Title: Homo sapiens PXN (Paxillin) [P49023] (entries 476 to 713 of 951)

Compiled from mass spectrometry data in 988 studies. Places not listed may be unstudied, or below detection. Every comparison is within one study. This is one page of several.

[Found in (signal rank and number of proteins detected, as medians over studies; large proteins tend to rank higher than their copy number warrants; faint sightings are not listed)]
- liver spheroids | #3000 of 5900 (1 study)
- pancreatic tumor epithelium | #2200 of 3200 (1 study)
- iPSC-derived astrocytes | #3200 of 6900 (3 studies, 1900 to 4000)
- thoracic aorta | #3200 of 6800 (1 study)
- aortic valve | #2400 of 3800 (1 study)
- NCI-H2030 cells | #3000 of 5600 (2 studies, 2000 to 3900)
- T24 cells | #3000 of 5700 (3 studies, 480 to 3200)
- CaOV3 cells | #2800 of 5000 (1 study)
- NB4 cells | #2500 of 3800 (1 study)
- skull bone marrow | #2700 of 4300 (1 study)
- COR-L24 cells | #3700 of 8500 (1 study)
- A549-ACE2 cells (Homo sapiens with Severe acute respiratory syndrome coronavirus 2) | #3200 of 6000 (2 studies, 2200 to 4100)
- heart | #2600 of 4200 (1 study)
- iPSC-derived neurons | #3400 of 6900 (5 studies, 2800 to 4300)
- SH-SY5Y cells | #4000 of 9400 (5 studies, 3000 to 5000)
- 22Rv1 cells | #2900 of 5100 (4 studies, 1800 to 3600)
- neural progenitor cells | #3300 of 6500 (4 studies, 680 to 4500)
- patient-derived tumoroids | #3400 of 6600 (1 study)
- myocardium | #3200 of 6000 (1 study)
- kidney organoids | #2700 of 4200 (1 study)
- patient-derived glioblastoma cells | #2600 of 4100 (1 study)
- macrophages | #2600 of 3900 (1 study)
- Flp-In 293 cells | #3600 of 7700 (1 study)
- RH36 cells | #2700 of 4300 (1 study)
- HEK293 cells | #3500 of 7200 (21 studies, middle half 3100 to 4800)
- OVCAR-3 cells | #3900 of 8700 (2 studies, 3100 to 4600)
- AML blasts | #3200 of 5800 (2 studies, 2500 to 3900)
- carotid atherosclerotic plaque | #2800 of 4400 (1 study)
- peripheral blood leukocytes | #2700 of 4100 (1 study)
- Ishikawa cells | #3100 of 5400 (2 studies, 2100 to 4000)
- mature monocyte-derived dendritic cells (Homo sapiens with human herpesvirus 1) | #2600 of 3800 (1 study)
- SK-BR-3 cells | #3100 of 5700 (2 studies, 2900 to 3400)
- telencephalic organoids | #3200 of 5900 (1 study)
- cortical organoids | #2900 of 4800 (3 studies, 2100 to 3100)
- mobilized peripheral blood CD34+ cells | #3800 of 8300 (1 study)
- Hs 578T cells | #3200 of 5600 (2 studies, 2600 to 3700)
- KURAMOCHI cells | #3000 of 5100 (1 study)
- pancreatic stellate cells | #2800 of 4200 (1 study)
- adrenal gland | #3400 of 6300 (3 studies, 2200 to 3900)
- HEK293T cells | #3500 of 6600 (18 studies, middle half 3000 to 3800)
- LP-1 cells | #3900 of 8100 (1 study)
- pluripotent stem cells | #3200 of 5600 (1 study)
- transplanted colon organoids | #2900 of 4700 (1 study)
- organotypic epidermis | #3500 of 6700 (1 study)
- sperm | #3000 of 5000 (1 study)
- articular chondrocytes | #3700 of 7200 (1 study)
- lymphoma cell lines | #4100 of 9100 (1 study)
- D283 Med cells | #4200 of 9600 (1 study)
- iPSC-derived midbrain progenitor cells | #3500 of 6700 (1 study)
- bone marrow plasma cells | #2900 of 4400 (2 studies, 1800 to 3900)
- MNT-1 cells | #3300 of 5800 (2 studies, 2300 to 4300)
- NIH:OVCAR-3 cells | #3100 of 4900 (1 study)
- KBM-7 cells | #3800 of 7500 (1 study)
- QBI-293 cells | #3700 of 7000 (1 study)
- OV81.2 cells | #3800 of 7200 (1 study)
- KM12C cells | #3700 of 6800 (1 study)
- LNCaP cells | #3600 of 6400 (4 studies, 1500 to 4200)
- Huh7 cells | #3900 of 7600 (7 studies, 2100 to 4400)
- exocrine pancreas parenchyma | #3400 of 5900 (1 study)
- Ramos cells | #3700 of 6700 (2 studies, 3000 to 4300)
- TEX cells | #3700 of 6800 (1 study)
- U1 cells (Homo sapiens with Human immunodeficiency virus 1) | #3600 of 6400 (1 study)
- pancreatic stroma | #3300 of 5300 (1 study)
- high-grade glioma | #3000 of 4600 (1 study)
- CD4+ CAR-T cells | #3200 of 5100 (1 study)
- skin organoid epidermis | #3800 of 7100 (1 study)
- NB1 cells | #4200 of 8300 (2 studies, 3400 to 5000)
- esophagus | #3500 of 5800 (3 studies, 820 to 3700)
- OPM-2 cells | #4100 of 8100 (1 study)
- breast tumor | #3200 of 4900 (3 studies, 2000 to 3300)
- HepG2 cells | #4100 of 7700 (13 studies, middle half 3200 to 4800)
- soleus muscle | #3500 of 5800 (1 study)
- skeletal muscle | #3300 of 4900 (2 studies, 3200 to 3300)
- iPSC-derived dopaminergic neurons | #4400 of 8800 (1 study)
- Jurkat cells | #4000 of 7500 (6 studies, 3100 to 5100)
- PEO1 cells | #3700 of 6300 (1 study)
- 293T cells (Homo sapiens with Severe acute respiratory syndrome coronavirus 2) | #4100 of 7600 (1 study)
- 293T cells | #4100 of 7600 (1 study)
- LGG275 astrocytoma cells | #3500 of 5300 (1 study)
- iPSC-derived cortical neurons | #3600 of 5500 (2 studies, 3000 to 4100)
- peripheral blood leukemia cells | #3600 of 5600 (2 studies, 3400 to 3800)
- exocrine pancreas | #3700 of 5800 (2 studies, 3100 to 4300)
- Huh7 cells (Homo sapiens with MERS coronavirus) | #4100 of 6900 (1 study)
- HMy2.C1R cells | #4300 of 7700 (1 study)
- TT cells | #4500 of 8100 (1 study)
- KM12SM cells | #4100 of 6700 (1 study)
- MM.1S cells | #4400 of 7600 (2 studies, 4100 to 4700)
- medulloblastoma | #4400 of 7700 (2 studies, 3500 to 5300)
- LNCaP AI cells | #4100 of 6700 (1 study)
- RC-K8 cells | #4500 of 7800 (1 study)
- HEK293 Flp-In cells | #4700 of 8400 (1 study)
- liver metastasis | #4300 of 7000 (1 study)
- hESC-derived organoids | #4400 of 7200 (1 study)
- JJN-3 cells | #4800 of 8400 (1 study)
- KM12 cells | #4300 of 6700 (1 study)
- leukemic stem/progenitor cells | #4700 of 7800 (1 study)
- neural stem cells | #4900 of 8400 (2 studies, 4200 to 5500)
- MOLT-4 cells | #4200 of 6100 (1 study)
- differentiated neural progenitor cells | #4100 of 5900 (1 study)
- fibroblasts (Homo sapiens with Human betaherpesvirus 5) | #4500 of 6900 (1 study)
- N/TERT-1 keratinocytes | #4500 of 6900 (1 study)
- SEM cells | #5000 of 8100 (1 study)
- CD8+ CAR-T cells | #4400 of 6400 (1 study)
- medulloblastoma tumor | #5400 of 8300 (1 study)
- OCI-Ly1 cells | #5400 of 7900 (1 study)
- prefrontal cortex | #5900 of 8500 (1 study)
- NCI-H660 cells | #6500 of 9500 (1 study)

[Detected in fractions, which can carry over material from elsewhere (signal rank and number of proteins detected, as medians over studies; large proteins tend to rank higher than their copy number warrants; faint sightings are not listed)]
- fibroblasts, cytosol | #340 of 6100 (1 study)
- fibroblasts, cytosol (Homo sapiens with Murine respirovirus) | #420 of 5900 (1 study)
- pancreatic cancer cell lines, cell surface | #440 of 3600 (1 study)
- HCT116 cells, cytoplasm | #420 of 2700 (1 study)
- H1299 cells, nuclear inclusions | #570 of 3300 (1 study)
- OVCAR-8 cells, cell surface | #380 of 1300 (1 study)
- PANC-1 cells, extracellular vesicles | #540 of 2500 (1 study)
- keratinocytes, integrin adhesion complexes | #410 of 1500 (1 study)
- HUVEC, extracellular matrix deposit | #470 of 1700 (1 study)
- cerebral cortex, microvessels | #950 of 6100 (1 study)
- MDA-MB-231 cells, cytosol | #850 of 4200 (1 study)
- MDA-MB-231 cells, culture medium | #810 of 3000 (1 study)
- MDA-MB-231 cells, membranes | #1000 of 4300 (1 study)
- naive pluripotent stem cells, chromatin | #1200 of 5600 (1 study)
- MDA-MB-231 cells, nucleus | #1300 of 4600 (1 study)
- engineered vascular tissue, soluble extract | #1900 of 8100 (1 study)
- engineered vascular tissue, ECM-enriched extract (guanidine) | #1900 of 7800 (1 study)
- fibroblasts, organelles (Homo sapiens with Murine respirovirus) | #1800 of 6700 (1 study)
- fibroblasts, organelles | #1900 of 6700 (1 study)
- IMR-90 cells, insoluble fraction | #2200 of 7300 (1 study)

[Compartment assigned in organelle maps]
- cytosol | U2OS cells, HFFF2 cells, HEK293 cells, SGBS preadipocytes, HaCaT cells, iPSC-CMs, CFBE41o- cells, A549 cells
- cytoplasm | MRC-5 cells

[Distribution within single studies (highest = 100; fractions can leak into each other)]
- pleura cancer cell lines 100, kidney cancer cell lines 58, urinary tract cancer cells 53, pancreas cancer cell lines 49, down to haematopoietic and lymphoid cancer cell lines 21
- BT-20 cells 100, HCC1143 cells 86, HCC38 cells 85, MDA-MB-157 cells 78, down to CAL-51 cells 53
- MDA-MB-231 cells 100, SUM185PE cells 71, HCC1937 cells 70, BT-549 cells 59, down to HCC1599 cells 34
- foreskin fibroblasts 100, induced pluripotent stem cells 59, embryoid bodies 42
- foreskin fibroblasts 100, embryoid bodies 44, embryonic stem cells 44
- foreskin fibroblasts 100, embryoid bodies 67, embryonic stem cells 53
- ME-1 cells 100, Kasumi-1 cells 70, KG-1 cells 8, KG-1a cells 8, down to OCI-AML5 cells 1
- A375 cells 100, SK-MEL-1 cells 96, SH-4 cells 45, RPMI-7951 cells 45, down to G-361 cells 23
- TALL-104 cells 100, ALL-PO cells 35, P12-ICHIKAWA cells 34, REH cells 33, down to MHH-CALL-2 cells 6
- SU.86.86 cells 100, KYSE-270 cells 74, COR-L24 cells 60, TT cells 42
- foreskin fibroblasts 100, 2102Ep cells 47, embryonic stem cells 23
- HUVEC 100, iPSC-derived endothelial cells 44, induced pluripotent stem cells 9
- CAL-33 cells 100, SK-N-AS cells 96, HEK293T cells 12, Jurkat cells 6
- stromal vascular fraction 100, white adipose tissue 66, adipocytes 27
- HCT116 cells 100, RPE1 cells 95, U2OS cells 62, HEK293T cells 19
- HLF cells 100, SNU-387 cells 87, HuH-6 cells 72, HLE cells 62, down to PLC/PRF/5 cells 18
- A431 cells 100, BLM cells 93, MCF7 cells 81, SK-MEL-2 cells 71, down to Jurkat cells 9
- PANC-1 cells 100, AsPC-1 cells 83, SW1990 cells 62, MIA PaCa-2 cells 53, down to Panc 10.05 cells 46
- HLF cells 100, SNU-387 cells 87, Huh-6 cells 72, HLE cells 63, down to PLC/PRF/5 cells 18
- NCI-H23 cells culture medium 100, NCI-H1975 cells culture medium 60, NCI-H1437 cells culture medium 33
- PANC-1 cells 100, PANC-1 and stellate cell co-culture 85, pancreatic stellate cells 15
- PANC-1 cells 100, PANC-1 and stellate cell co-culture 88, pancreatic stellate cells 28
- ES-2 cells 100, CaOV3 cells 72, KURAMOCHI cells 62, JHOC-5 cells 62, down to A2780 cells 15
- fractions of neural stem cells: cytosol 100, whole 74, nucleus 23
- MDA-MB-231 cells 100, MCF10A cells 50, BT-549 cells 27

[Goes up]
- PTGES3 CRISPRi knockdown vs control sgRNA [human 22Rv1 prostate cancer cells expressing CRISPRi]: 1.6× (n=3)
- dexamethasone (1 µM, 48 h) vs untreated [human A549 lung adenocarcinoma cells]: 1.7× (n=4)
- cisplatin vs dimethylformamide vehicle [human A549 lung carcinoma cells]: 1.7× (n=5)
- doxycycline-induced EWSR1-FLI1 knockdown vs untreated [human A673 Ewing sarcoma cells with doxycycline-inducible EWSR1-FLI1 shRNA]: 1.7× (n=3)
- EBV infection (4 days) vs uninfected [primary B cells isolated from human peripheral blood and cultured]: 1.8× (n=3)
- EBV infection (7 days) vs uninfected [primary B cells isolated from human peripheral blood and cultured]: 3.2× (n=3)
- EBV infection (14 days) vs uninfected [primary B cells isolated from human peripheral blood and cultured]: 5.2× (n=3)
- EBV infection (28 days) vs uninfected [primary B cells isolated from human peripheral blood and cultured]: 6× (n=3)
- SARS-CoV-2 infection (24 h) vs mock [human Calu-3 cells]: 1.5× (n=3)
- neoplastic parenchyma vs histologically healthy acinar parenchyma [microdissected parenchymal regions of pancreas from pancreatic ductal adenocarcinoma patients]: 1.7× (n=9)
- YRDC knockdown vs control knockdown, both in high threonine medium [human GSC456 glioblastoma stem cells]: 1.3× (n=4)
- V8 protease (24 h) vs vehicle control [culture medium of human HaCaT keratinocytes]: 2× (n=5)
- COX6B1 knockout vs wild type [human HEK293 cells]: 1.8× (n=3)
- ATP5F1B knockout vs wild type [human HEK293 cells]: 1.8× (n=3)
- AIFM1 knockout vs wild type [AIFM1 complex size-exclusion fractions (100-200 kDa) of lysates from human HEK293T cells]: quantified only in AIFM1 KO (n=4)
- 25 µM mitragynine (24 h) vs DMSO vehicle [human HT-29 colorectal adenocarcinoma cells]: 1.9× (n=5)
- 50 µM mitragynine (24 h) vs DMSO vehicle [human HT-29 colorectal adenocarcinoma cells]: 1.6× (n=5)
- iPSC-derived endothelial cells (day 21) vs undifferentiated iPSCs [human iPSC-derived endothelial cells vs human induced pluripotent stem cells]: 5× (n=3)
- day 17 of differentiation vs day 0 [human induced pluripotent stem cells differentiated into keratinocytes in culture]: 2.5× (n=5)
- chronic BRAF-inhibitor resistant vs parental, both DMSO-treated [human K029A melanoma cells]: 2.4× (n=3)
- PMA vs untreated, in SNORD127-inactivated cells [human K562 cells with SNORD127 gene inactivated]: 2× (n=3)
- PMA vs untreated, in SNORD98-inactivated cells [human K562 cells with SNORD98 gene inactivated]: 2.2× (n=4)
- PMA vs untreated, in SNORD91A-inactivated cells [human K562 cells with SNORD91A gene inactivated]: 2.3× (n=4)
- MALAT1 knockdown vs negative control [human LM3 hepatocellular carcinoma cells]: 1.7× (n=3)
- 10 nM R1881 vs ethanol vehicle [human LNCaP cells grown in charcoal-stripped serum medium]: 1.8× (n=3)
- day 15 of differentiation vs day 0, wild type [human LUHMES cells differentiated towards neurons in culture]: 4.2× (n=3)
- TGF-β1 (10 days) vs untreated [human MCF10A cells]: 1.4× (n=2)
- FGF2 (24 h) vs control [human MCF-7 breast cancer cells]: 5× (n=3)
- FGF4 (24 h) vs control [human MCF-7 breast cancer cells]: 3.7× (n=3)
- palbociclib (7 days) vs DMSO [serum-free culture medium of human MDA-MB-231 breast cancer cells]: 1.3× (n=3)
- MDA-MB-231 triple-negative breast cancer cells vs non-tumorigenic MCF-10A cells [human MDA-MB-231 breast cancer cells vs human MCF-10A breast epithelial cells]: 2× (n=9)
- doxycycline-induced EWSR1-FLI1 knockdown vs untreated [human MHH-ES-1 Ewing sarcoma cells with doxycycline-inducible EWSR1-FLI1 shRNA]: 1.7× (n=3)
- TGF-beta (24 h) vs unstimulated [human NCI-H1975 lung carcinoma cells]: 1.6× (n=3)
- EZH2 inhibitor vs DMSO [human OCI-Ly7 diffuse large B cell lymphoma cells]: 1.6× (n=4)
- EZH2 inhibitor vs DMSO [human OCI-Ly8 diffuse large B cell lymphoma cells]: 2.1× (n=4)
- DOT1L inhibitor plus EZH2 inhibitor vs DMSO [human OCI-Ly8 diffuse large B cell lymphoma cells]: 1.8× (n=4)
- pancreatic ductal adenocarcinoma vs normal [formalin-fixed paraffin-embedded pancreas tissue from people]: 2.3× (n=9)
- PC3 prostate cancer cells vs benign RWPE-1 cells, both in MEM [human PC3 prostate cancer cells vs human RWPE-1 benign prostate epithelial cells]: 5.5× (n=3)
- doxycycline-induced EWSR1-FLI1 knockdown vs untreated [human RD-ES Ewing sarcoma cells with doxycycline-inducible EWSR1-FLI1 shRNA]: 1.6× (n=3)
- 48 h after enzymatic dissociation vs undissociated monolayer [human induced pluripotent stem cell-derived retinal pigment epithelium monolayers]: 1.6× (n=3)
- miR-497-5p mimic vs negative control mimic [human RKO colorectal cancer cells]: 1.6× (n=3)
- palbociclib 6 days vs 2 days [human RPE1 cells arrested in G1 with palbociclib]: 1.3× (n=3)
- enlarged cells vs contact-inhibited cells, both in palbociclib for 6 days [human RPE1 cells arrested in G1 with palbociclib]: 1.5× (n=3)
- 500 nM decitabine vs untreated [human SKOV3-IP1 ovarian cancer cells]: 1.5× (n=3)
- periprosthetic joint infection vs non-infectious arthroplasty failure [sonicate fluid from arthroplasty components removed at revision surgery from people]: 6.2× (n=24)
- MZ1-resistant vs parental [human SUM159 breast cancer cells]: 1.7× (n=4)
- PMA-differentiated M0 macrophages vs undifferentiated THP-1 monocytes [PMA-differentiated human THP-1 macrophages vs human THP-1 cells]: 2× (n=3)
- prostratin vs untreated [human U1 promonocytic cells latently infected with HIV-1]: 1.8× (n=3)
- 1 nM R1881 for 28 h vs DMSO [human VCaP prostate cancer cells after 2 days in hormone-deprived medium]: 1.9× (n=3)

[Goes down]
- 22Rv1 prostate cancer cells vs benign RWPE-1 cells, both in MEM [human 22Rv1 prostate cancer cells vs human RWPE-1 benign prostate epithelial cells]: 2.8× (n=3)
- PRDX6 knockdown vs control siRNA [human A549 lung carcinoma cells]: 1.5× (n=3)
- term vs second trimester gestation [extracellular vesicles isolated from human amniotic fluid]: 2.5× (n=6)
- adipogenic differentiation (14 days) vs undifferentiated [human bone marrow-derived mesenchymal stromal cells expanded in culture]: 3.3× (n=5)
- BT-549 triple-negative breast cancer cells vs non-tumorigenic MCF-10A cells [human BT-549 breast cancer cells vs human MCF-10A breast epithelial cells]: 1.8× (n=9)
- day 25 vs day 0 of differentiation [human cerebral organoids derived from stem cells]: 1.5× (n=4)
- day 70 vs day 0 of differentiation [human cerebral organoids derived from stem cells]: 1.5× (n=4)
- day 120 vs day 0 of differentiation [human cerebral organoids derived from stem cells]: 1.5× (n=4)
- doxycycline-induced EWSR1-ERG knockdown vs untreated [human CHLA-25 Ewing sarcoma cells with doxycycline-inducible EWSR1-ERG shRNA]: 1.7× (n=3)
- neurons vs neural progenitor cells [cortical neurons differentiated from human induced pluripotent stem cells vs neural progenitor cells differentiated from human induced pluripotent stem cells]: 5.5× (n=6)
- cortical organoids (IDMA medium) vs undifferentiated iPSCs [10-week cortical organoids differentiated from human induced pluripotent stem cells vs human induced pluripotent stem cells (UCLiOO017-A-1 line)]: 10× (n=3)
- cortical organoids (BrainPhys medium) vs undifferentiated iPSCs [10-week cortical organoids differentiated from human induced pluripotent stem cells vs human induced pluripotent stem cells (UCLiOO017-A-1 line)]: 43× (n=3)
- 14 days of differentiation (PBS) vs undifferentiated [human neural stem cells differentiated in culture for 14 days vs human neural stem cells in culture]: 2.3× (n=3)
- rosiglitazone vs solvent control [adipocytes differentiated in culture from stromal vascular fraction cells of human subcutaneous adipose tissue]: 1.8× (n=7)
- embryoid bodies vs iPSCs [embryoid bodies differentiated from human hi12 iPSCs vs human hi12 induced pluripotent stem cells]: 1.4× (n=3)
- 5 µM FRB44 vs untreated [patient-derived GNS166 glioma stem cells cultured as adherent neural stem cell cultures]: 1.5× (n=4)
- 5 µM FRB56 vs untreated [patient-derived GNS166 glioma stem cells cultured as adherent neural stem cell cultures]: 1.6× (n=4)
- BRG1 knockout after 8 months vs early time point [human HCT116 colorectal cancer cells]: 1.4× (n=2)
- day 12 of HC3X differentiation vs day 0 undifferentiated [human induced pluripotent stem cells undergoing hepatogenic differentiation]: 1.8× (n=4)
- day 20 of HC3X differentiation vs day 0 undifferentiated [human induced pluripotent stem cells undergoing hepatogenic differentiation]: 2× (n=4)
- narciclasine (24 h) vs DMSO [human HMC3 microglial cells]: 1.7× (n=3)
- Torin2 (24 h) vs DMSO [human HMC3 microglial cells]: 1.8× (n=3)
- miR-940 overexpression vs control pre-miR transfection [human HT-1080 fibrosarcoma cells]: 1.8× (n=4)
- RSL3 vs vehicle (DMSO) [human HT-1080 fibrosarcoma cells]: 1.3× (n=3)
- Ngn2-induced neurons (18 days) vs hiPSCs [human hiPSC-derived Ngn2-induced neurons vs human hiPSCs]: 2.6× (n=2)
- day 1 vs day 0 of neuronal differentiation [H9 human embryonic stem cells differentiating into induced neurons by NGN2 induction]: 2.2× (n=2)
- day 2 vs day 0 of neuronal differentiation [H9 human embryonic stem cells differentiating into induced neurons by NGN2 induction]: 3× (n=2)
- day 4 vs day 0 of neuronal differentiation [H9 human embryonic stem cells differentiating into induced neurons by NGN2 induction]: 3.2× (n=2)
- day 6 vs day 0 of neuronal differentiation [H9 human embryonic stem cells differentiating into induced neurons by NGN2 induction]: 3.3× (n=2); this study has 3 more such comparisons
- 9 days of differentiation vs undifferentiated iPSCs [human iPSC-derived NGN2-induced glial-free excitatory neurons (igNeurons) differentiated from iPSCs]: 1.8× (n=3)
- day 40 neurons vs undifferentiated iPSCs [human iPSC-derived NGN2-induced glial-free excitatory neurons (igNeurons) differentiated from iPSCs]: 3.8× (n=3)
- iPSC 201B7 vs parental dermal fibroblasts [human induced pluripotent stem cells 201B7 vs human dermal fibroblasts HDF1388 in culture]: 2.2× (n=3)
- aneurysm tissue without thrombus vs control aorta [infrarenal abdominal aorta tissue from human adults]: quantified only in Control aorta (n=5)
- TNFα and IL-1β stimulation (14 days) vs unstimulated [small extracellular vesicles from the supernatant of human iPSC-derived astrocytes]: 1.9× (n=5)
- IFNγ plus LPS (48 h) vs untreated [macrophages differentiated from human induced pluripotent stem cells]: 1.8× (n=3)